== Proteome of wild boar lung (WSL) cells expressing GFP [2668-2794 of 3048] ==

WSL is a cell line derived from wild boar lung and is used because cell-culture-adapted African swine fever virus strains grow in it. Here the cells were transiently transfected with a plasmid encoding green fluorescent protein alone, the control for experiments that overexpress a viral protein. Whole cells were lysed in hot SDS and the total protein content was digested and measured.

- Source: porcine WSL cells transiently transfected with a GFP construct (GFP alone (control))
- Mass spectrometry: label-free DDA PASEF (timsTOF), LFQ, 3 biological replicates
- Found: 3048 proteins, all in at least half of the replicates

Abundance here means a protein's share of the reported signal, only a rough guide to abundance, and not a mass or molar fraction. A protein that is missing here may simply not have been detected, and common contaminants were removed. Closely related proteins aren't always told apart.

ENSSSCG00000037307 protein regulator of cytokinesis 1 - HGNC:9341 (ENSSSCP00000051596): 30 ppm; ENSSSCG00000007095 RNA polymerase III subunit F - VGNC Symbol VGNC:95655 (ENSSSCP00000007558): 30 ppm; ENSSSCG00000011309 kinesin family member 15 - VGNC Symbol VGNC:89456 (ENSSSCP00000044457): 30 ppm; ENSSSCG00000009818 intraflagellar transport 81 - VGNC Symbol VGNC:89051 (ENSSSCP00000065588): 30 ppm; ENSSSCG00000031680 geranylgeranyl diphosphate synthase 1 - VGNC Symbol VGNC:88438 (ENSSSCP00000046619): 30 ppm; ENSSSCG00000028466 UTP3 small subunit processome component - VGNC Symbol VGNC:94786 (ENSSSCP00000023124): 30 ppm; ENSSSCG00000005110 spectrin repeat containing nuclear envelope protein 2 - VGNC Symbol VGNC:93662 (ENSSSCP00000038860): 30 ppm; ENSSSCG00000002396 glutathione S-transferase zeta 1 - VGNC Symbol VGNC:88727 (ENSSSCP00000002597): 30 ppm; ENSSSCG00000029456 solute carrier family 7 member 1 - VGNC Symbol VGNC:93169 (ENSSSCP00000009951): 30 ppm; ENSSSCG00000008866 guanylate cyclase 1 soluble subunit alpha 1 - VGNC Symbol VGNC:88750 (ENSSSCP00000063741): 30 ppm; ENSSSCG00000004105 nucleoporin 43 - VGNC Symbol VGNC:90982 (ENSSSCP00000004438): 30 ppm; ENSSSCG00000009739 nucleolar complex associated 4 homolog - VGNC Symbol VGNC:90809 (ENSSSCP00000053053): 30 ppm; ENSSSCG00000013125 oxysterol binding protein - VGNC Symbol VGNC:91066 (ENSSSCP00000013959): 30 ppm; ENSSSCG00000006294 NME/NM23 family member 7 - VGNC Symbol VGNC:90794 (ENSSSCP00000061009): 30 ppm; ENSSSCG00000038404 serpin family B member 6 - HGNC:8950 (ENSSSCP00000055760): 30 ppm; ENSSSCG00000004050 WT1 associated protein - VGNC Symbol VGNC:94984 (ENSSSCP00000004376): 30 ppm; ENSSSCG00000010053 of 2 Hsap:sperm antigen with calponin homology and coiled-coil domains 1 like - HGNC:29022 (ENSSSCP00000032922): 30 ppm; ENSSSCG00000033432 charged multivesicular body protein 4A - VGNC Symbol VGNC:86651 (ENSSSCP00000033011): 30 ppm; ENSSSCG00000007791 CD2 cytoplasmic tail binding protein 2 - VGNC Symbol VGNC:86407 (ENSSSCP00000040531): 30 ppm; ENSSSCG00000005749 bromodomain containing 3 - HGNC:1104 (ENSSSCP00000048900): 30 ppm; ENSSSCG00000004544 SPG21 abhydrolase domain containing maspardin - VGNC Symbol VGNC:93403 (ENSSSCP00000073691): 30 ppm; ENSSSCG00000024614 intersectin 1 - HGNC:6183 (ENSSSCP00000060719): 29 ppm.
ENSSSCG00000010514 ribosomal RNA processing 12 homolog - VGNC Symbol VGNC:92465 (ENSSSCP00000011203): 29 ppm; ENSSSCG00000005933 chromatin accessibility complex subunit 1 - VGNC Symbol VGNC:86660 (ENSSSCP00000006342): 29 ppm; ENSSSCG00000037197 BAG cochaperone 5 - VGNC Symbol VGNC:85746 (ENSSSCP00000059201): 29 ppm; ENSSSCG00000009868 RNA binding motif protein 19 - VGNC Symbol VGNC:92150 (ENSSSCP00000042759): 29 ppm; ENSSSCG00000031990 DIMT1 rRNA methyltransferase and ribosome maturation factor - VGNC Symbol VGNC:87303 (ENSSSCP00000039889): 29 ppm; ENSSSCG00000021255 adenosine deaminase - VGNC Symbol VGNC:95889 (ENSSSCP00000068511): 29 ppm; ENSSSCG00000003046 Rab acceptor 1 - VGNC Symbol VGNC:92043 (ENSSSCP00000064640): 29 ppm; ENSSSCG00000040727 ASPSCR1 tether for SLC2A4 UBX domain containing - VGNC Symbol VGNC:85588 (ENSSSCP00000053780): 29 ppm; ENSSSCG00000017406 signal transducer and activator of transcription 5B - NCBI gene (formerly Entrezgene) 397340 (ENSSSCP00000049220): 29 ppm; ENSSSCG00000029198 cullin 5 - VGNC Symbol VGNC:87089 (ENSSSCP00000022904): 29 ppm; ENSSSCG00000030921 apolipoprotein A1 - VGNC Symbol VGNC:85415 (ENSSSCP00000028928): 29 ppm; ENSSSCG00000033180 proteasome 26S subunit non-ATPase 10 - VGNC Symbol VGNC:91918 (ENSSSCP00000062688): 29 ppm; ENSSSCG00000004169 HBS1 like translational GTPase - VGNC Symbol VGNC:88796 (ENSSSCP00000004504): 29 ppm; ENSSSCG00000034364 sperm antigen with calponin homology and coiled-coil domains 1 - VGNC Symbol VGNC:93398 (ENSSSCP00000036721): 29 ppm; ENSSSCG00000028288 pre-mRNA processing factor 38A - HGNC:25930 (ENSSSCP00000062518): 29 ppm; ENSSSCG00000023231 RNA binding motif protein 22 - VGNC Symbol VGNC:92151 (ENSSSCP00000041132): 29 ppm; ENSSSCG00000035393 serum amyloid A like 1 - HGNC:25158 (ENSSSCP00000038673): 29 ppm; ENSSSCG00000022222 metaxin 2 - VGNC Symbol VGNC:96427 (ENSSSCP00000072823): 29 ppm; ENSSSCG00000012328 HECT UBA and WWE domain containing E3 ubiquitin protein ligase 1 - VGNC Symbol VGNC:89008 (ENSSSCP00000040826): 29 ppm; ENSSSCG00000001477 ring finger protein 1 - VGNC Symbol VGNC:92312 (ENSSSCP00000001606): 29 ppm; ENSSSCG00000003577 WASP family member 2 - VGNC Symbol VGNC:94893 (ENSSSCP00000063719): 29 ppm; ENSSSCG00000013050 microtubule affinity regulating kinase 2 - VGNC Symbol VGNC:98118 (ENSSSCP00000020157): 29 ppm.
ENSSSCG00000038453 synaptopodin - VGNC Symbol VGNC:93671 (ENSSSCP00000069253): 29 ppm; ENSSSCG00000022758 peroxisomal trans-2-enoyl-CoA reductase - VGNC Symbol VGNC:95880 (ENSSSCP00000020415): 29 ppm; Succinyl-CoA:3-ketoacid coenzyme A transferase 1, mitochondrial (OXCT1): 28 ppm; ENSSSCG00000012280 ubiquitously expressed prefoldin like chaperone - VGNC Symbol VGNC:94792 (ENSSSCP00000031112): 28 ppm; ENSSSCG00000003128 DNA ligase 1 - VGNC Symbol VGNC:89720 (ENSSSCP00000063056): 28 ppm; ENSSSCG00000015714 coiled-coil domain containing 93 - VGNC Symbol VGNC:96095 (ENSSSCP00000064762): 28 ppm; ENSSSCG00000013830 ilvB acetolactate synthase like - VGNC Symbol VGNC:89123 (ENSSSCP00000014703): 28 ppm; ENSSSCG00000006845 syntaxin binding protein 3 - HGNC:11446 (ENSSSCP00000007301): 28 ppm; ENSSSCG00000016543 exocyst complex component 4 - VGNC Symbol VGNC:87830 (ENSSSCP00000017529): 28 ppm; ENSSSCG00000017114 NADH:ubiquinone oxidoreductase subunit S6 - VGNC Symbol VGNC:90654 (ENSSSCP00000018131): 28 ppm; ENSSSCG00000017928 chromosome 17 open reading frame 49 - HGNC:28737 (ENSSSCP00000018993): 28 ppm; ENSSSCG00000023738 component of oligomeric golgi complex 3 - HGNC:18619 (ENSSSCP00000022461): 28 ppm; ENSSSCG00000005649 ubiquitin related modifier 1 - VGNC Symbol VGNC:94732 (ENSSSCP00000046689): 28 ppm; ENSSSCG00000035403 regulatory factor X2 - VGNC Symbol VGNC:92244 (ENSSSCP00000053289): 28 ppm; ENSSSCG00000006325 microsomal glutathione S-transferase 3 - VGNC Symbol VGNC:90204 (ENSSSCP00000006744): 28 ppm; ENSSSCG00000035098 mediator complex subunit 4 - VGNC Symbol VGNC:90121 (ENSSSCP00000037015): 28 ppm; ENSSSCG00000000840 WASH complex subunit 4 - VGNC Symbol VGNC:94895 (ENSSSCP00000000894): 28 ppm; ENSSSCG00000010357 WAPL cohesin release factor - VGNC Symbol VGNC:94890 (ENSSSCP00000033330): 28 ppm; ENSSSCG00000008207 ribose 5-phosphate isomerase A - NCBI gene (formerly Entrezgene) 100038014 (ENSSSCP00000008762): 28 ppm; ENSSSCG00000012425 uracil phosphoribosyltransferase homolog - VGNC Symbol VGNC:98403 (ENSSSCP00000045506): 28 ppm; ENSSSCG00000034779 5-nucleotidase cytosolic IIIB - VGNC Symbol VGNC:90921 (ENSSSCP00000036038): 28 ppm; ENSSSCG00000005621 cyclin dependent kinase 9 - VGNC Symbol VGNC:86508 (ENSSSCP00000006022): 28 ppm.
ENSSSCG00000039139 AKT serine/threonine kinase 1 - VGNC Symbol VGNC:96930 (ENSSSCP00000029569): 28 ppm; ENSSSCG00000027189 protein phosphatase 1 regulatory subunit 12C - VGNC Symbol VGNC:91720 (ENSSSCP00000022450): 28 ppm; ENSSSCG00000007681 cut like homeobox 1 - VGNC Symbol VGNC:87093 (ENSSSCP00000008203): 28 ppm; ENSSSCG00000004498 HAUS augmin like complex subunit 1 - VGNC Symbol VGNC:88787 (ENSSSCP00000004852): 28 ppm; ENSSSCG00000017553 lysine acetyltransferase 7 - VGNC Symbol VGNC:89307 (ENSSSCP00000018601): 28 ppm; ENSSSCG00000032357 adaptor protein phosphotyrosine interacting with PH domain and leucine zipper 1 - VGNC Symbol VGNC:85426 (ENSSSCP00000044532): 28 ppm; ENSSSCG00000031941 mediator complex subunit 22 - VGNC Symbol VGNC:90113 (ENSSSCP00000035528): 28 ppm; ENSSSCG00000015660 6-phosphofructo-2-kinase/fructose-2 6-biphosphatase 2 - VGNC Symbol VGNC:91335 (ENSSSCP00000055519): 28 ppm; ENSSSCG00000012000 1 4-alpha-glucan branching enzyme 1 - VGNC Symbol VGNC:88374 (ENSSSCP00000066318): 28 ppm; ENSSSCG00000040528 tetratricopeptide repeat domain 1 - HGNC:12391 (ENSSSCP00000048159): 28 ppm; ENSSSCG00000010645 NHL repeat containing 2 - VGNC Symbol VGNC:90737 (ENSSSCP00000011342): 28 ppm; ENSSSCG00000002799 CCR4-NOT transcription complex subunit 1 - VGNC Symbol VGNC:86831 (ENSSSCP00000023830): 27 ppm; ENSSSCG00000010798 golgi associated gamma adaptin ear containing ARF binding protein 2 - VGNC Symbol VGNC:88432 (ENSSSCP00000011511): 27 ppm; ENSSSCG00000008125 non-SMC condensin I complex subunit H - VGNC Symbol VGNC:90601 (ENSSSCP00000072195): 27 ppm; ENSSSCG00000006691 RNA polymerase III subunit C - VGNC Symbol VGNC:91655 (ENSSSCP00000007135): 27 ppm; ENSSSCG00000005056 DLG associated protein 5 - VGNC Symbol VGNC:87332 (ENSSSCP00000005435): 27 ppm; ENSSSCG00000016753 DNA polymerase delta 2 accessory subunit - VGNC Symbol VGNC:91628 (ENSSSCP00000031838): 27 ppm; ENSSSCG00000008870 guanylate cyclase 1 soluble subunit beta 1 - VGNC Symbol VGNC:88752 (ENSSSCP00000025302): 27 ppm; ENSSSCG00000003613 histone deacetylase 1 - VGNC Symbol VGNC:88810 (ENSSSCP00000003918): 27 ppm; ENSSSCG00000020799 cleavage and polyadenylation specific factor 3 - VGNC Symbol VGNC:86960 (ENSSSCP00000061122): 27 ppm; ENSSSCG00000022866 nuclear RNA export factor 1 - VGNC Symbol VGNC:90993 (ENSSSCP00000025799): 27 ppm; ENSSSCG00000013744 tRNA methyltransferase 1 - VGNC Symbol VGNC:94441 (ENSSSCP00000014613): 27 ppm.
ENSSSCG00000011448 glycosyltransferase 8 domain containing 1 - VGNC Symbol VGNC:88500 (ENSSSCP00000040727): 27 ppm; ENSSSCG00000038508 spectrin beta non-erythrocytic 2 - VGNC Symbol VGNC:93437 (ENSSSCP00000032942): 27 ppm; ENSSSCG00000009545 collagen type IV alpha 2 chain - VGNC Symbol VGNC:86875 (ENSSSCP00000069497): 27 ppm; ENSSSCG00000011997 charged multivesicular body protein 2B - VGNC Symbol VGNC:86650 (ENSSSCP00000073286): 27 ppm; ENSSSCG00000027506 DNA polymerase delta 3 accessory subunit - VGNC Symbol VGNC:99727 (ENSSSCP00000019258): 27 ppm; ENSSSCG00000028973 phosphatase and actin regulator 4 - VGNC Symbol VGNC:98531 (ENSSSCP00000026794): 27 ppm; ENSSSCG00000006661 vacuolar protein sorting 45 homolog - VGNC Symbol VGNC:94856 (ENSSSCP00000045873): 26 ppm; Dehydrogenase/reductase SDR family member 4 (DHRS4): 26 ppm; ENSSSCG00000006535 phosphomevalonate kinase - VGNC Symbol VGNC:98835 (ENSSSCP00000006964): 26 ppm; ENSSSCG00000003645 UTP11 small subunit processome component - VGNC Symbol VGNC:94781 (ENSSSCP00000003950): 26 ppm; ENSSSCG00000012956 phosphofurin acidic cluster sorting protein 1 - VGNC Symbol VGNC:91140 (ENSSSCP00000057649): 26 ppm; ENSSSCG00000012424 ATP binding cassette subfamily B member 7 - VGNC Symbol VGNC:97855 (ENSSSCP00000061996): 26 ppm; ENSSSCG00000005066 exocyst complex component 5 - VGNC Symbol VGNC:87831 (ENSSSCP00000005445): 26 ppm; ENSSSCG00000015047 tetratricopeptide repeat domain 12 - VGNC Symbol VGNC:94533 (ENSSSCP00000037072): 26 ppm; ENSSSCG00000011833 discs large MAGUK scaffold protein 1 - VGNC Symbol VGNC:87326 (ENSSSCP00000070862): 26 ppm; ENSSSCG00000017066 gem nuclear organelle associated protein 5 - VGNC Symbol VGNC:88413 (ENSSSCP00000018081): 26 ppm; Dynactin subunit 5 (DCTN5): 26 ppm; ENSSSCG00000028149 thymocyte nuclear protein 1 - VGNC Symbol VGNC:93974 (ENSSSCP00000021651): 26 ppm; ENSSSCG00000003851 carnitine palmitoyltransferase 2 - VGNC Symbol VGNC:86967 (ENSSSCP00000070352): 26 ppm; ENSSSCG00000002296 of 2 Hsap:retinol dehydrogenase 11 - HGNC:17964 (ENSSSCP00000002493): 26 ppm; ENSSSCG00000000087 TGF-beta activated kinase 1 (MAP3K7) binding protein 1 - NCBI gene (formerly Entrezgene) 100153785 (ENSSSCP00000067811): 26 ppm; ENSSSCG00000005477 FKBP prolyl isomerase family member 15 - VGNC Symbol VGNC:88145 (ENSSSCP00000065461): 26 ppm.
ENSSSCG00000025653 THO complex 1 - VGNC Symbol VGNC:93956 (ENSSSCP00000068178): 26 ppm; ENSSSCG00000020931 mutS homolog 6 - VGNC Symbol VGNC:90420 (ENSSSCP00000023698): 26 ppm; ENSSSCG00000037061 ribosomal RNA processing 1 - VGNC Symbol VGNC:92464 (ENSSSCP00000045889): 26 ppm; ENSSSCG00000012077 MX dynamin like GTPase 1 - VGNC Symbol VGNC:98143 (ENSSSCP00000029166): 26 ppm; ENSSSCG00000037451 PTPRF interacting protein alpha 1 - VGNC Symbol VGNC:91691 (ENSSSCP00000037311): 26 ppm; ENSSSCG00000010252 hexokinase domain containing 1 - VGNC Symbol VGNC:88894 (ENSSSCP00000033705): 26 ppm; ENSSSCG00000012146 CTP synthase 2 - VGNC Symbol VGNC:87071 (ENSSSCP00000012929): 26 ppm; ENSSSCG00000036709 organic solute carrier partner 1 - VGNC Symbol VGNC:91077 (ENSSSCP00000057013): 26 ppm; ENSSSCG00000021289 cyclin G associated kinase - VGNC Symbol VGNC:88320 (ENSSSCP00000066825): 25 ppm; ENSSSCG00000038135 of 1 Hsap:SH2 domain containing 4A - HGNC:26102 (ENSSSCP00000050319): 25 ppm; ENSSSCG00000016098 origin recognition complex subunit 2 - VGNC Symbol VGNC:96464 (ENSSSCP00000017055): 25 ppm; ENSSSCG00000008225 pentatricopeptide repeat domain 3 - VGNC Symbol VGNC:91940 (ENSSSCP00000057016): 25 ppm; ENSSSCG00000021333 p21 (RAC1) activated kinase 4 - VGNC Symbol VGNC:98526 (ENSSSCP00000027060): 25 ppm; ENSSSCG00000000534 importin 8 - VGNC Symbol VGNC:89181 (ENSSSCP00000055023): 25 ppm; ENSSSCG00000027176 SAC1 like phosphatidylinositide phosphatase - VGNC Symbol VGNC:92557 (ENSSSCP00000024175): 25 ppm; ENSSSCG00000008164 mitogen-activated protein kinase kinase kinase kinase 4 - VGNC Symbol VGNC:98114 (ENSSSCP00000036262): 25 ppm; ENSSSCG00000000436 phosphatidylinositol-5-phosphate 4-kinase type 2 gamma - VGNC Symbol VGNC:91455 (ENSSSCP00000000464): 25 ppm.